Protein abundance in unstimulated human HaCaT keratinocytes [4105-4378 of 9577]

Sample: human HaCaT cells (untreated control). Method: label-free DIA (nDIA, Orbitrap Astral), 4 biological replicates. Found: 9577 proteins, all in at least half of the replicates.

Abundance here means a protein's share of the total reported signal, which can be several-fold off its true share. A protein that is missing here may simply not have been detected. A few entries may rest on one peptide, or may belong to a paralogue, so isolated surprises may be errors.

• ATG4B — 26 ppm
• LRRC1 — 26 ppm
• AP1S3 — 26 ppm
• ARHGAP8 — 26 ppm
• GEMIN8 — 26 ppm
• PIGU — 26 ppm
• RFT1 — 26 ppm
• KIN — 26 ppm
• ATF7IP — 26 ppm
• EIF2D — 26 ppm
• NUP42 — 26 ppm
• ARHGAP5 — 26 ppm
• CNOT6 — 26 ppm
• CFAP298 — 26 ppm
• CUTC — 26 ppm
• SYK — 26 ppm
• CEP131 — 26 ppm
• SH2D4A — 26 ppm
• AGO2 — 26 ppm
• ARHGEF40 — 26 ppm
• SNX7 — 26 ppm
• SLC30A1 — 26 ppm
• PTPRK — 26 ppm
• MAPKAPK3 — 26 ppm
• ITSN1 — 26 ppm
• MCAT — 26 ppm
• KATNA1 — 26 ppm
• GGA1 — 26 ppm
• COG8 — 26 ppm
• NR3C1 — 26 ppm
• PRKAG2 — 26 ppm
• FHOD1 — 26 ppm
• DHTKD1 — 26 ppm
• TOR1B — 26 ppm
• ATP2C1 — 26 ppm
• AUH — 26 ppm
• THG1L — 26 ppm
• GSK3A — 26 ppm
• COX17 — 26 ppm
• LRP5 — 26 ppm, found in 3 of 4
• MAP2K4 — 26 ppm
• PRPF38A — 26 ppm
• IFT27 — 25 ppm
• NPAS2 — 25 ppm
• FHDC1 — 25 ppm
• CAMK4 — 25 ppm
• TTI2 — 25 ppm
• ATAD2 — 25 ppm
• FLYWCH2 — 25 ppm
• NQO2 — 25 ppm
• MPHOSPH8 — 25 ppm
• CARNMT1 — 25 ppm
• GOLM2 — 25 ppm
• THNSL1 — 25 ppm
• GOLGA4 — 25 ppm
• DUSP23 — 25 ppm
• NBAS — 25 ppm
• SYS1 — 25 ppm
• SULT1A1 — 25 ppm
• RRP8 — 25 ppm
• MT-ND1 — 25 ppm
• ACAP2 — 25 ppm
• OMA1 — 25 ppm
• COX20 — 25 ppm
• PPOX — 25 ppm
• PCF11 — 25 ppm
• ETFDH — 25 ppm
• MAB21L4 — 25 ppm
• ISCA2 — 25 ppm
• EXOC6 — 25 ppm
• ISOC2 — 25 ppm
• DOCK9 — 25 ppm
• DNAAF10 — 25 ppm
• DLGAP5 — 25 ppm
• PDRG1 — 25 ppm
• THADA — 25 ppm
• COQ7 — 25 ppm
• ARID2 — 25 ppm
• CYSRT1 — 25 ppm
• LCMT1 — 25 ppm
• KDELR2 — 25 ppm
• WWP1 — 25 ppm
• TP53I11 — 25 ppm
• MED14 — 25 ppm
• RNF2 — 25 ppm
• SEL1L — 25 ppm
• TMED8 — 25 ppm
• UBAC2 — 25 ppm
• VPS37A — 25 ppm
• UBXN6 — 25 ppm
• INTS9 — 25 ppm
• FCF1 — 25 ppm
• SMG1 — 25 ppm
• FIGNL1 — 25 ppm
• DAB2IP — 25 ppm
• MED4 — 25 ppm
• VMA21 — 25 ppm
• MIA2 — 25 ppm
• BRCC3 — 25 ppm
• IER3IP1 — 25 ppm
• HDAC3 — 25 ppm
• QSOX2 — 25 ppm
• YIPF3 — 25 ppm
• CCNB2 — 25 ppm
• MRPS18B — 25 ppm
• YRDC — 25 ppm
• CTCF — 25 ppm
• GPR89A/GPR89B — 25 ppm
• HK3 — 25 ppm
• KNOP1 — 25 ppm
• FAM168B — 25 ppm
• FOCAD — 25 ppm
• RTL8A — 25 ppm
• CYBC1 — 25 ppm
• PHLDA2 — 25 ppm
• POU2F1 — 25 ppm
• TOR4A — 25 ppm
• TXNL4A — 25 ppm
• PDE6D — 25 ppm
• ZC3H13 — 25 ppm
• ADAM9 — 25 ppm
• ACSM5 — 25 ppm, found in 3 of 4
• INTS1 — 25 ppm
• NCOR2 — 25 ppm
• WRNIP1 — 25 ppm
• DSN1 — 25 ppm
• MRPL30 — 25 ppm
• RILP — 25 ppm
• C19orf53 — 25 ppm
• SLC12A4 — 25 ppm
• MEN1 — 25 ppm
• ASPSCR1 — 25 ppm
• RBM19 — 24 ppm
• UXT — 24 ppm
• ATP6V1D — 24 ppm
• NDE1 — 24 ppm
• GRN — 24 ppm
• OTULIN — 24 ppm
• CLCC1 — 24 ppm
• ELOA — 24 ppm
• EGLN1 — 24 ppm
• OTUD7B — 24 ppm
• SPCS1 — 24 ppm
• SLC39A14 — 24 ppm
• KRI1 — 24 ppm
• EXD2 — 24 ppm
• GBP2 — 24 ppm
• AIDA — 24 ppm
• TBC1D13 — 24 ppm
• CMTM6 — 24 ppm
• CEMIP2 — 24 ppm
• TAF9 — 24 ppm
• SLC25A19 — 24 ppm
• CHD1 — 24 ppm
• ARHGAP32 — 24 ppm
• HSPA13 — 24 ppm
• ERCC2 — 24 ppm
• NME7 — 24 ppm
• PUDP — 24 ppm
• CBX8 — 24 ppm
• TP53BP2 — 24 ppm
• PTPRA — 24 ppm
• INTS5 — 24 ppm
• EIF2AK4 — 24 ppm
• HS1BP3 — 24 ppm
• ANKRD28 — 24 ppm
• ARHGEF16 — 24 ppm
• PPIP5K2 — 24 ppm
• CUSTOS — 24 ppm
• NOL10 — 24 ppm
• COMMD9 — 24 ppm
• PITPNM1 — 24 ppm
• UBE2J1 — 24 ppm
• NVL — 24 ppm
• COQ5 — 24 ppm
• USP19 — 24 ppm
• THBS1 — 24 ppm
• SCD5 — 24 ppm
• BIN3 — 24 ppm
• REL — 24 ppm
• RIGI — 24 ppm
• SLFN11 — 24 ppm
• GOLIM4 — 24 ppm
• BBX — 24 ppm
• PISD — 24 ppm
• FBXO7 — 24 ppm
• CKAP2 — 24 ppm
• PACS1 — 24 ppm
• GID8 — 24 ppm
• TCEAL3 — 24 ppm
• ESRP1 — 24 ppm
• CNOT11 — 24 ppm
• DUS2 — 24 ppm
• ZER1 — 24 ppm
• ALG9 — 24 ppm
• PLEKHA1 — 24 ppm
• CCDC25 — 24 ppm
• LHPP — 24 ppm
• TMEM201 — 24 ppm
• POLR1F — 24 ppm
• KMT2A — 24 ppm
• MATK — 24 ppm
• B4GALT1 — 24 ppm
• AP3B2 — 24 ppm
• TMPRSS9 — 24 ppm, found in 3 of 4
• SDF2 — 24 ppm
• CRLF3 — 24 ppm
• C2CD5 — 24 ppm
• SMIM20 — 24 ppm
• NAB1 — 24 ppm
• CD82 — 24 ppm
• MTA1 — 24 ppm
• TBC1D5 — 24 ppm
• TRAPPC2L — 24 ppm
• SAMD1 — 24 ppm
• AKAP8L — 24 ppm
• MT-ND5 — 24 ppm
• VPS39 — 24 ppm
• LARP7 — 24 ppm
• STAM2 — 24 ppm
• AP4S1 — 24 ppm
• AAMDC — 24 ppm
• ARHGEF11 — 23 ppm
• MT-CO3 — 23 ppm
• RAP2C — 23 ppm
• TBC1D17 — 23 ppm
• ARB2A — 23 ppm
• CST3 — 23 ppm
• CASP8 — 23 ppm
• BDH1 — 23 ppm
• RABL3 — 23 ppm
• RUSF1 — 23 ppm
• ADAP1 — 23 ppm
• FZD2 — 23 ppm
• TLE3 — 23 ppm
• CEACAM5 — 23 ppm
• MFSD10 — 23 ppm
• SSR3 — 23 ppm
• HSPB8 — 23 ppm
• PUM2 — 23 ppm
• BPTF — 23 ppm
• MYO5A — 23 ppm
• CENPC — 23 ppm
• ARID1B — 23 ppm
• TOX4 — 23 ppm
• VANGL1 — 23 ppm
• POGLUT1 — 23 ppm
• TEAD1 — 23 ppm
• MYO1D — 23 ppm
• RTKN — 23 ppm
• TTI1 — 23 ppm
• DSCC1 — 23 ppm
• NAXD — 23 ppm
• GABARAPL1 — 23 ppm
• PLCG1 — 23 ppm
• UNC93B1 — 23 ppm
• ERBB2 — 23 ppm
• TBC1D10A — 23 ppm
• WASHC4 — 23 ppm
• SETX — 23 ppm
• CCDC9B — 23 ppm
• RBM38 — 23 ppm
• RANGRF — 23 ppm
• EMC6 — 23 ppm
• TOM1 — 23 ppm
• RNF114 — 23 ppm
• RNASEH2B — 23 ppm
• SPRYD7 — 23 ppm
• MAP2K6 — 23 ppm
• INIP — 23 ppm
• SDHD — 23 ppm
• PLPP2 — 23 ppm
• WDR47 — 23 ppm
• UNG — 23 ppm